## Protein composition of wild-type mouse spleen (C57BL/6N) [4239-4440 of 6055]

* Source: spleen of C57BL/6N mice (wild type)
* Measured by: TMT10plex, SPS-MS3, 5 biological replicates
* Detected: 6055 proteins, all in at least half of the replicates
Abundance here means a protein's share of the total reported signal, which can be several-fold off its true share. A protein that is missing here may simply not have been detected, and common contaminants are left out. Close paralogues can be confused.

{"Rank": 4239, "Gene name": "Ripor1", "Description": "Rho family-interacting cell polarization regulator 1", "Amount (ppm)": 16}
{"Rank": 4240, "Gene name": "N4bp2l1", "Description": "NEDD4-binding protein 2-like 1", "Amount (ppm)": 16}
{"Rank": 4241, "Gene name": "Rbm43", "Description": "RNA-binding protein 43", "Amount (ppm)": 16}
{"Rank": 4242, "Gene name": "Arl2", "Description": "ADP-ribosylation factor-like protein 2", "Amount (ppm)": 16}
{"Rank": 4243, "Gene name": "H2-T23", "Description": "H-2 class I histocompatibility antigen, D-37 alpha chain", "Amount (ppm)": 16}
{"Rank": 4244, "Gene name": "Lnpk", "Description": "Endoplasmic reticulum junction formation protein lunapark", "Amount (ppm)": 16}
{"Rank": 4245, "Gene name": "Cnot9", "Description": "CCR4-NOT transcription complex subunit 9", "Amount (ppm)": 16}
{"Rank": 4246, "Gene name": "Rufy2", "Description": "RUN and FYVE domain-containing protein 2", "Amount (ppm)": 16}
{"Rank": 4247, "Gene name": "Bpnt2", "Description": "Golgi-resident adenosine 3',5'-bisphosphate 3'-phosphatase", "Amount (ppm)": 16}
{"Rank": 4248, "Gene name": "Rnf220", "Description": "E3 ubiquitin-protein ligase Rnf220", "Amount (ppm)": 16}
{"Rank": 4249, "Gene name": "Slc1a5", "Description": "Neutral amino acid transporter B(0)", "Amount (ppm)": 16}
{"Rank": 4250, "Gene name": "Dvl2", "Description": "Segment polarity protein dishevelled homolog DVL-2", "Amount (ppm)": 16}
{"Rank": 4251, "Gene name": "Mrpl55", "Description": "Large ribosomal subunit protein mL55", "Amount (ppm)": 16}
{"Rank": 4252, "Gene name": "App", "Description": "Amyloid-beta precursor protein", "Amount (ppm)": 16}
{"Rank": 4253, "Gene name": "Phf8", "Description": "Histone lysine demethylase PHF8", "Amount (ppm)": 16}
{"Rank": 4254, "Gene name": "Trappc13", "Description": "Trafficking protein particle complex subunit 13", "Amount (ppm)": 16}
{"Rank": 4255, "Gene name": "Znrd2", "Description": "Protein ZNRD2", "Amount (ppm)": 16}
{"Rank": 4256, "Gene name": "Dennd5a", "Description": "DENN domain-containing protein 5A", "Amount (ppm)": 16}
{"Rank": 4257, "Gene name": "Armcx2", "Description": "Armadillo repeat-containing X-linked protein 2", "Amount (ppm)": 16}
{"Rank": 4258, "Gene name": "Zscan26", "Description": "Zinc finger and SCAN domain-containing protein 26", "Amount (ppm)": 16}
{"Rank": 4259, "Gene name": "Nkap", "Description": "NF-kappa-B-activating protein", "Amount (ppm)": 16}
{"Rank": 4260, "Gene name": "Rmc1", "Description": "Regulator of MON1-CCZ1 complex", "Amount (ppm)": 16}
{"Rank": 4261, "Gene name": "Nfatc3", "Description": "Nuclear factor of activated T-cells, cytoplasmic 3", "Amount (ppm)": 16}
{"Rank": 4262, "Gene name": "Card6", "Description": "Caspase recruitment domain family, member 6", "Amount (ppm)": 16}
{"Rank": 4263, "Gene name": "Ncoa4", "Description": "Nuclear receptor coactivator 4", "Amount (ppm)": 16}
{"Rank": 4264, "Gene name": "Pus1", "Description": "Pseudouridylate synthase 1 homolog", "Amount (ppm)": 16}
{"Rank": 4265, "Gene name": "Ppp1ca", "Description": "Serine/threonine-protein phosphatase PP1-alpha catalytic subunit", "Amount (ppm)": 16}
{"Rank": 4266, "Gene name": "Ctdspl2", "Description": "CTD small phosphatase-like protein 2", "Amount (ppm)": 16}
{"Rank": 4267, "Gene name": "Mlf2", "Description": "Myeloid leukemia factor 2", "Amount (ppm)": 16}
{"Rank": 4268, "Gene name": "Rflnb", "Description": "Refilin-B", "Amount (ppm)": 16}
{"Rank": 4269, "Gene name": "Pi4ka", "Description": "Phosphatidylinositol 4-kinase alpha", "Amount (ppm)": 16}
{"Rank": 4270, "Gene name": "Trim58", "Description": "E3 ubiquitin-protein ligase TRIM58", "Amount (ppm)": 16}
{"Rank": 4271, "Gene name": "Efhd1", "Description": "EF-hand domain-containing protein D1", "Amount (ppm)": 16}
{"Rank": 4272, "Gene name": "Bcar1", "Description": "Breast cancer anti-estrogen resistance protein 1", "Amount (ppm)": 16}
{"Rank": 4273, "Gene name": "Gng10", "Description": "Guanine nucleotide-binding protein G(I)/G(S)/G(O) subunit gamma-10", "Amount (ppm)": 16}
{"Rank": 4274, "Gene name": "Selenom", "Description": "Selenoprotein M", "Amount (ppm)": 16}
{"Rank": 4275, "Gene name": "Ints5", "Description": "Integrator complex subunit 5", "Amount (ppm)": 16}
{"Rank": 4276, "Gene name": "Vps45", "Description": "Vacuolar protein sorting-associated protein 45", "Amount (ppm)": 16}
{"Rank": 4277, "Gene name": "Khnyn", "Description": "Protein KHNYN", "Amount (ppm)": 16}
{"Rank": 4278, "Gene name": "Rab18", "Description": "Ras-related protein Rab-18", "Amount (ppm)": 16}
{"Rank": 4279, "Gene name": "Cir1", "Description": "Corepressor interacting with RBPJ 1", "Amount (ppm)": 16}
{"Rank": 4280, "Gene name": "Nfib", "Description": "Nuclear factor 1 B-type", "Amount (ppm)": 16}
{"Rank": 4281, "Gene name": "Utp3", "Description": "Something about silencing protein 10", "Amount (ppm)": 16}
{"Rank": 4282, "Gene name": "Dr1", "Description": "Protein Dr1", "Amount (ppm)": 16}
{"Rank": 4283, "Gene name": "Gps2", "Description": "G protein pathway suppressor 2", "Amount (ppm)": 16}
{"Rank": 4284, "Gene name": "Tyk2", "Description": "Non-receptor tyrosine-protein kinase TYK2", "Amount (ppm)": 16}
{"Rank": 4285, "Gene name": "Vmac", "Description": "Vimentin-type intermediate filament-associated coiled-coil protein", "Amount (ppm)": 16}
{"Rank": 4286, "Gene name": "Hfe", "Description": "Hereditary hemochromatosis protein homolog", "Amount (ppm)": 16}
{"Rank": 4287, "Gene name": "Hectd3", "Description": "E3 ubiquitin-protein ligase HECTD3", "Amount (ppm)": 16}
{"Rank": 4288, "Gene name": "Trim14", "Description": "Tripartite motif-containing protein 14", "Amount (ppm)": 16}
{"Rank": 4289, "Gene name": "Q3TQI7", "Description": "Splicing factor C9orf78 homolog", "Amount (ppm)": 16}
{"Rank": 4290, "Gene name": "Itgb6", "Description": "Integrin beta-6", "Amount (ppm)": 16}
{"Rank": 4291, "Gene name": "Cdca8", "Description": "Borealin", "Amount (ppm)": 16}
{"Rank": 4292, "Gene name": "Rfc5", "Description": "Replication factor C subunit 5", "Amount (ppm)": 16}
{"Rank": 4293, "Gene name": "Nat9", "Description": "Alpha/beta-tubulin-N-acetyltransferase 9", "Amount (ppm)": 16}
{"Rank": 4294, "Gene name": "Oas3", "Description": "2'-5'-oligoadenylate synthase 3", "Amount (ppm)": 16}
{"Rank": 4295, "Gene name": "Tbc1d13", "Description": "TBC1 domain family member 13", "Amount (ppm)": 16}
{"Rank": 4296, "Gene name": "Slc16a1", "Description": "Monocarboxylate transporter 1", "Amount (ppm)": 16}
{"Rank": 4297, "Gene name": "Chchd1", "Description": "Small ribosomal subunit protein mS37", "Amount (ppm)": 16}
{"Rank": 4298, "Gene name": "Soat1", "Description": "Sterol O-acyltransferase 1", "Amount (ppm)": 16}
{"Rank": 4299, "Gene name": "Brms1l", "Description": "Breast cancer metastasis-suppressor 1-like protein", "Amount (ppm)": 16}
{"Rank": 4300, "Gene name": "Kazn", "Description": "Kazrin", "Amount (ppm)": 16}
{"Rank": 4301, "Gene name": "Atxn1", "Description": "Ataxin-1", "Amount (ppm)": 16}
{"Rank": 4302, "Gene name": "Ppp6c", "Description": "Serine/threonine-protein phosphatase 6 catalytic subunit", "Amount (ppm)": 16}
{"Rank": 4303, "Gene name": "Alkbh5", "Description": "RNA demethylase ALKBH5", "Amount (ppm)": 16}
{"Rank": 4304, "Gene name": "Susd2", "Description": "Sushi domain-containing protein 2", "Amount (ppm)": 16}
{"Rank": 4305, "Gene name": "Ipo4", "Description": "Importin-4", "Amount (ppm)": 16}
{"Rank": 4306, "Gene name": "Dnaaf10", "Description": "Dynein axonemal assembly factor 10", "Amount (ppm)": 16}
{"Rank": 4307, "Gene name": "Cep63", "Description": "Centrosomal protein of 63 kDa", "Amount (ppm)": 16}
{"Rank": 4308, "Gene name": "Surf1", "Description": "Surfeit locus protein 1", "Amount (ppm)": 16}
{"Rank": 4309, "Gene name": "Arpc1a", "Description": "Actin-related protein 2/3 complex subunit 1A", "Amount (ppm)": 16}
{"Rank": 4310, "Gene name": "Fbrsl1", "Description": "Fibrosin-like 1", "Amount (ppm)": 16}
{"Rank": 4311, "Gene name": "Cmtm4", "Description": "CKLF-like MARVEL transmembrane domain-containing protein 4", "Amount (ppm)": 16}
{"Rank": 4312, "Gene name": "Zfp646", "Description": "Zinc finger protein 646", "Amount (ppm)": 16}
{"Rank": 4313, "Gene name": "Dennd3", "Description": "DENN domain-containing protein 3", "Amount (ppm)": 16}
{"Rank": 4314, "Gene name": "Ppp1cc", "Description": "Serine/threonine-protein phosphatase PP1-gamma catalytic subunit", "Amount (ppm)": 16}
{"Rank": 4315, "Gene name": "Cd84", "Description": "SLAM family member 5", "Amount (ppm)": 15}
{"Rank": 4316, "Gene name": "Stab1", "Description": "Stabilin-1", "Amount (ppm)": 15}
{"Rank": 4317, "Gene name": "Sgk3", "Description": "Serine/threonine-protein kinase Sgk3", "Amount (ppm)": 15}
{"Rank": 4318, "Gene name": "Zfyve1", "Description": "Zinc finger FYVE domain-containing protein 1", "Amount (ppm)": 15}
{"Rank": 4319, "Gene name": "Mafk", "Description": "Transcription factor MafK", "Amount (ppm)": 15}
{"Rank": 4320, "Gene name": "Ice2", "Description": "Little elongation complex subunit 2", "Amount (ppm)": 15}
{"Rank": 4321, "Gene name": "N4bp1", "Description": "NEDD4-binding protein 1", "Amount (ppm)": 15}
{"Rank": 4322, "Gene name": "Ttf1", "Description": "Transcription termination factor 1", "Amount (ppm)": 15}
{"Rank": 4323, "Gene name": "Sh3bp5", "Description": "SH3 domain-binding protein 5", "Amount (ppm)": 15}
{"Rank": 4324, "Gene name": "Tbc1d10c", "Description": "Carabin", "Amount (ppm)": 15}
{"Rank": 4325, "Gene name": "Igkv9-120", "Description": "Immunoglobulin kappa chain variable 9-120", "Amount (ppm)": 15}
{"Rank": 4326, "Gene name": "Ntpcr", "Description": "Cancer-related nucleoside-triphosphatase homolog", "Amount (ppm)": 15}
{"Rank": 4327, "Gene name": "Eif4ebp1", "Description": "Eukaryotic translation initiation factor 4E-binding protein 1", "Amount (ppm)": 15}
{"Rank": 4328, "Gene name": "Pef1", "Description": "Peflin", "Amount (ppm)": 15}
{"Rank": 4329, "Gene name": "Fmod", "Description": "Fibromodulin", "Amount (ppm)": 15}
{"Rank": 4330, "Gene name": "Pptc7", "Description": "Protein phosphatase PTC7 homolog", "Amount (ppm)": 15}
{"Rank": 4331, "Gene name": "Tmem209", "Description": "Transmembrane protein 209", "Amount (ppm)": 15}
{"Rank": 4332, "Gene name": "H2-Q4", "Description": "Histocompatibility 2, Q region locus 4", "Amount (ppm)": 15}
{"Rank": 4333, "Gene name": "Gpn1", "Description": "GPN-loop GTPase 1", "Amount (ppm)": 15}
{"Rank": 4334, "Gene name": "Eral1", "Description": "GTPase Era, mitochondrial", "Amount (ppm)": 15}
{"Rank": 4335, "Gene name": "Wac", "Description": "WW domain-containing adapter protein with coiled-coil", "Amount (ppm)": 15}
{"Rank": 4336, "Gene name": "Dhx37", "Description": "DEAH (Asp-Glu-Ala-His) box polypeptide 37", "Amount (ppm)": 15}
{"Rank": 4337, "Gene name": "Q922M7", "Description": "Ashwin", "Amount (ppm)": 15}
{"Rank": 4338, "Gene name": "Sec13", "Description": "Protein SEC13 homolog", "Amount (ppm)": 15}
{"Rank": 4339, "Gene name": "Sp140", "Description": "Sp140 nuclear body protein", "Amount (ppm)": 15}
{"Rank": 4340, "Gene name": "Fhit", "Description": "Bis(5'-adenosyl)-triphosphatase", "Amount (ppm)": 15}
{"Rank": 4341, "Gene name": "Slc25a46", "Description": "Mitochondrial outer membrane protein SLC25A46", "Amount (ppm)": 15}
{"Rank": 4342, "Gene name": "Adat3", "Description": "Probable inactive tRNA-specific adenosine deaminase-like protein 3", "Amount (ppm)": 15}
{"Rank": 4343, "Gene name": "Arl14ep", "Description": "ARL14 effector protein", "Amount (ppm)": 15}
{"Rank": 4344, "Gene name": "Rraga/Rragb", "Description": "Ras-related GTP-binding protein A", "Amount (ppm)": 15}
{"Rank": 4345, "Gene name": "Ciao3", "Description": "Cytosolic iron-sulfur assembly component 3", "Amount (ppm)": 15}
{"Rank": 4346, "Gene name": "Nat2", "Description": "Arylamine N-acetyltransferase 2", "Amount (ppm)": 15}
{"Rank": 4347, "Gene name": "Skap1", "Description": "Src kinase-associated phosphoprotein 1", "Amount (ppm)": 15}
{"Rank": 4348, "Gene name": "Kalrn", "Description": "Kalirin, RhoGEF kinase", "Amount (ppm)": 15}
{"Rank": 4349, "Gene name": "Alg5", "Description": "Dolichyl-phosphate beta-glucosyltransferase", "Amount (ppm)": 15}
{"Rank": 4350, "Gene name": "Nckap1", "Description": "Nck-associated protein 1", "Amount (ppm)": 15}
{"Rank": 4351, "Gene name": "Rabgap1l", "Description": "RAB GTPase activating protein 1-like", "Amount (ppm)": 15}
{"Rank": 4352, "Gene name": "Nup107", "Description": "Nuclear pore complex protein Nup107", "Amount (ppm)": 15}
{"Rank": 4353, "Gene name": "Dgka", "Description": "Diacylglycerol kinase alpha", "Amount (ppm)": 15}
{"Rank": 4354, "Gene name": "Itprid2", "Description": "Protein ITPRID2", "Amount (ppm)": 15}
{"Rank": 4355, "Gene name": "Znf48", "Description": "Zinc finger protein 48", "Amount (ppm)": 15}
{"Rank": 4356, "Gene name": "Mtpap", "Description": "Poly(A) RNA polymerase, mitochondrial", "Amount (ppm)": 15}
{"Rank": 4357, "Gene name": "Gimap3/Gimap5", "Description": "GTPase IMAP family member 3", "Amount (ppm)": 15}
{"Rank": 4358, "Gene name": "Znf280d", "Description": "Zinc finger protein 280D", "Amount (ppm)": 15}
{"Rank": 4359, "Gene name": "Pvr", "Description": "Poliovirus receptor", "Amount (ppm)": 15}
{"Rank": 4360, "Gene name": "Helb", "Description": "DNA helicase B", "Amount (ppm)": 15}
{"Rank": 4361, "Gene name": "Rab4b", "Description": "Ras-related protein Rab-4B", "Amount (ppm)": 15}
{"Rank": 4362, "Gene name": "Klkb1", "Description": "Plasma kallikrein", "Amount (ppm)": 15}
{"Rank": 4363, "Gene name": "Stim2", "Description": "Stromal interaction molecule 2", "Amount (ppm)": 15}
{"Rank": 4364, "Gene name": "Znf652", "Description": "Zinc finger protein 652", "Amount (ppm)": 15}
{"Rank": 4365, "Gene name": "Leng1", "Description": "Leukocyte receptor cluster member 1 homolog", "Amount (ppm)": 15}
{"Rank": 4366, "Gene name": "Q3U6N9", "Description": "UPF0488 protein C8orf33 homolog", "Amount (ppm)": 15}
{"Rank": 4367, "Gene name": "Exog", "Description": "Nuclease EXOG, mitochondrial", "Amount (ppm)": 15}
{"Rank": 4368, "Gene name": "Txnrd3", "Description": "Thioredoxin reductase 3", "Amount (ppm)": 15}
{"Rank": 4369, "Gene name": "Wdr13", "Description": "WD repeat-containing protein 13", "Amount (ppm)": 15}
{"Rank": 4370, "Gene name": "Hbq1b", "Description": "Globin d1", "Amount (ppm)": 15}
{"Rank": 4371, "Gene name": "Sec24d", "Description": "SEC24 homolog D, COPII coat complex component", "Amount (ppm)": 15}
{"Rank": 4372, "Gene name": "Sumo3", "Description": "Small ubiquitin-related modifier 3", "Amount (ppm)": 15}
{"Rank": 4373, "Gene name": "Tars2", "Description": "Threonine--tRNA ligase, mitochondrial", "Amount (ppm)": 15}
{"Rank": 4374, "Gene name": "Pold4", "Description": "DNA polymerase delta subunit 4", "Amount (ppm)": 15}
{"Rank": 4375, "Gene name": "Arsa", "Description": "Arylsulfatase A", "Amount (ppm)": 15}
{"Rank": 4376, "Gene name": "Dhx34", "Description": "Probable ATP-dependent RNA helicase DHX34", "Amount (ppm)": 15}
{"Rank": 4377, "Gene name": "Bcl7c", "Description": "B-cell CLL/lymphoma 7 protein family member C", "Amount (ppm)": 15}
{"Rank": 4378, "Gene name": "Cep128", "Description": "Centrosomal protein of 128 kDa", "Amount (ppm)": 15}
{"Rank": 4379, "Gene name": "Nagpa", "Description": "N-acetylglucosamine-1-phosphodiester alpha-N-acetylglucosaminidase", "Amount (ppm)": 15}
{"Rank": 4380, "Gene name": "Nckap5l", "Description": "Nck-associated protein 5-like", "Amount (ppm)": 15}
{"Rank": 4381, "Gene name": "Smoc2", "Description": "SPARC-related modular calcium-binding protein 2", "Amount (ppm)": 15}
{"Rank": 4382, "Gene name": "Colec12", "Description": "Collectin-12", "Amount (ppm)": 15}
{"Rank": 4383, "Gene name": "Tgfbr2", "Description": "TGF-beta receptor type-2", "Amount (ppm)": 15}
{"Rank": 4384, "Gene name": "Dpm3", "Description": "Dolichol-phosphate mannosyltransferase subunit 3", "Amount (ppm)": 15}
{"Rank": 4385, "Gene name": "Map3k1", "Description": "Mitogen-activated protein kinase kinase kinase 1", "Amount (ppm)": 15}
{"Rank": 4386, "Gene name": "Zfp292", "Description": "Zinc finger protein 292", "Amount (ppm)": 15}
{"Rank": 4387, "Gene name": "Stap1", "Description": "Signal-transducing adaptor protein 1", "Amount (ppm)": 15}
{"Rank": 4388, "Gene name": "Washc4", "Description": "WASH complex subunit 4", "Amount (ppm)": 15}
{"Rank": 4389, "Gene name": "Bicral", "Description": "BRD4-interacting chromatin-remodeling complex-associated protein-like", "Amount (ppm)": 15}
{"Rank": 4390, "Gene name": "Timm17b", "Description": "Mitochondrial import inner membrane translocase subunit Tim17-B", "Amount (ppm)": 15}
{"Rank": 4391, "Gene name": "Ski", "Description": "Ski oncogene", "Amount (ppm)": 15}
{"Rank": 4392, "Gene name": "Cenpu", "Description": "Centromere protein U", "Amount (ppm)": 15}
{"Rank": 4393, "Gene name": "Evi5l", "Description": "Ecotropic viral integration site 5 like", "Amount (ppm)": 15}
{"Rank": 4394, "Gene name": "Dlg3", "Description": "Disks large homolog 3", "Amount (ppm)": 15}
{"Rank": 4395, "Gene name": "Efnb1", "Description": "Ephrin-B1", "Amount (ppm)": 15}
{"Rank": 4396, "Gene name": "Ahdc1", "Description": "Transcription factor Gibbin", "Amount (ppm)": 15}
{"Rank": 4397, "Gene name": "Setdb2", "Description": "Histone-lysine N-methyltransferase SETDB2", "Amount (ppm)": 14}
{"Rank": 4398, "Gene name": "Fam234a", "Description": "Protein FAM234A", "Amount (ppm)": 14}
{"Rank": 4399, "Gene name": "Dennd2b", "Description": "DENN domain-containing protein 2B", "Amount (ppm)": 14}
{"Rank": 4400, "Gene name": "Zbtb8os", "Description": "Protein archease", "Amount (ppm)": 14}
{"Rank": 4401, "Gene name": "Wdr76", "Description": "WD repeat-containing protein 76", "Amount (ppm)": 14}
{"Rank": 4402, "Gene name": "Spc25", "Description": "Kinetochore protein Spc25", "Amount (ppm)": 14}
{"Rank": 4403, "Gene name": "Rem1", "Description": "GTP-binding protein REM 1", "Amount (ppm)": 14}
{"Rank": 4404, "Gene name": "Nfic", "Description": "Nuclear factor 1 C-type", "Amount (ppm)": 14}
{"Rank": 4405, "Gene name": "Phf14", "Description": "PHD finger protein 14", "Amount (ppm)": 14}
{"Rank": 4406, "Gene name": "Mxra7", "Description": "Matrix-remodeling-associated protein 7", "Amount (ppm)": 14}
{"Rank": 4407, "Gene name": "Rprd1a", "Description": "Regulation of nuclear pre-mRNA domain-containing protein 1A", "Amount (ppm)": 14}
{"Rank": 4408, "Gene name": "AI182371", "Description": "Expressed sequence AI182371", "Amount (ppm)": 14}
{"Rank": 4409, "Gene name": "Pald1", "Description": "Paladin", "Amount (ppm)": 14}
{"Rank": 4410, "Gene name": "Rnf25", "Description": "E3 ubiquitin-protein ligase RNF25", "Amount (ppm)": 14}
{"Rank": 4411, "Gene name": "Mbd1", "Description": "Methyl-CpG-binding domain protein 1", "Amount (ppm)": 14}
{"Rank": 4412, "Gene name": "Itm2c", "Description": "Integral membrane protein 2C", "Amount (ppm)": 14}
{"Rank": 4413, "Gene name": "Adgre4", "Description": "Adhesion G protein-coupled receptor E4", "Amount (ppm)": 14}
{"Rank": 4414, "Gene name": "Col5a1/Col11a1", "Description": "Collagen alpha-1(V) chain", "Amount (ppm)": 14}
{"Rank": 4415, "Gene name": "Pdk3", "Description": "[Pyruvate dehydrogenase (acetyl-transferring)] kinase isozyme 3, mitochondrial", "Amount (ppm)": 14}
{"Rank": 4416, "Gene name": "Scyl2", "Description": "SCY1-like protein 2", "Amount (ppm)": 14}
{"Rank": 4417, "Gene name": "Akap5", "Description": "A-kinase anchor protein 5", "Amount (ppm)": 14}
{"Rank": 4418, "Gene name": "Ceacam1", "Description": "Cell adhesion molecule CEACAM1", "Amount (ppm)": 14}
{"Rank": 4419, "Gene name": "Pde1b", "Description": "Dual specificity calcium/calmodulin-dependent 3',5'-cyclic nucleotide phosphodiesterase 1B", "Amount (ppm)": 14}
{"Rank": 4420, "Gene name": "Ighmbp2", "Description": "DNA-binding protein SMUBP-2", "Amount (ppm)": 14}
{"Rank": 4421, "Gene name": "Ahsa2", "Description": "Activator of 90 kDa heat shock protein ATPase homolog 2", "Amount (ppm)": 14}
{"Rank": 4422, "Gene name": "Ighv1-77", "Description": "Immunoglobulin heavy variable 1-77", "Amount (ppm)": 14}
{"Rank": 4423, "Gene name": "Angptl3", "Description": "Angiopoietin-related protein 3", "Amount (ppm)": 14}
{"Rank": 4424, "Gene name": "Cert1", "Description": "Ceramide transfer protein", "Amount (ppm)": 14}
{"Rank": 4425, "Gene name": "Kdm5c", "Description": "Lysine-specific demethylase 5C", "Amount (ppm)": 14}
{"Rank": 4426, "Gene name": "Chac2", "Description": "Putative glutathione-specific gamma-glutamylcyclotransferase 2", "Amount (ppm)": 14}
{"Rank": 4427, "Gene name": "Trim5", "Description": "Tripartite motif-containing 5", "Amount (ppm)": 14}
{"Rank": 4428, "Gene name": "Dlgap5", "Description": "Disks large-associated protein 5", "Amount (ppm)": 14}
{"Rank": 4429, "Gene name": "Isoc2a", "Description": "Isochorismatase domain-containing protein 2A", "Amount (ppm)": 14}
{"Rank": 4430, "Gene name": "Dohh", "Description": "Deoxyhypusine hydroxylase", "Amount (ppm)": 14}
{"Rank": 4431, "Gene name": "Fcn1", "Description": "Ficolin-1", "Amount (ppm)": 14}
{"Rank": 4432, "Gene name": "Ecd", "Description": "Protein ecdysoneless homolog", "Amount (ppm)": 14}
{"Rank": 4433, "Gene name": "Sil1", "Description": "Nucleotide exchange factor SIL1", "Amount (ppm)": 14}
{"Rank": 4434, "Gene name": "Ppp2ca", "Description": "Serine/threonine-protein phosphatase 2A catalytic subunit alpha isoform", "Amount (ppm)": 14}
{"Rank": 4435, "Gene name": "Ubac2", "Description": "Ubiquitin-associated domain-containing protein 2", "Amount (ppm)": 14}
{"Rank": 4436, "Gene name": "Timm10b", "Description": "Mitochondrial import inner membrane translocase subunit Tim10 B", "Amount (ppm)": 14}
{"Rank": 4437, "Gene name": "Robo2", "Description": "Roundabout homolog 2", "Amount (ppm)": 14}
{"Rank": 4438, "Gene name": "Fam177a1", "Description": "Protein FAM177A1", "Amount (ppm)": 14}
{"Rank": 4439, "Gene name": "Sowahc", "Description": "Ankyrin repeat domain-containing protein SOWAHC", "Amount (ppm)": 14}
{"Rank": 4440, "Gene name": "Rilpl1", "Description": "RILP-like protein 1", "Amount (ppm)": 14}